PHIKZ231 (Q8SCT1) in Pseudomonas phage phiKZ

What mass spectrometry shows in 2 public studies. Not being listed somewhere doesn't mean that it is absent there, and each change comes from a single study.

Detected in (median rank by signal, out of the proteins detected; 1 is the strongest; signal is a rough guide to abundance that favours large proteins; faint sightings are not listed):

- cultured cells (Pseudomonas aeruginosa with Pseudomonas phage phiKZ)	no. 1600 of 3000 (2 studies, 1600 to 1700)

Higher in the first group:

- phiKZ infection (5 min) vs uninfected, without Juk — Pseudomonas aeruginosa cells grown in culture — 8.3× (n=3)

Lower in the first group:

- Juk-expressing vs Juk-lacking cells, both infected with phiKZ for 5 min — Pseudomonas aeruginosa cells grown in culture — 5× (n=3)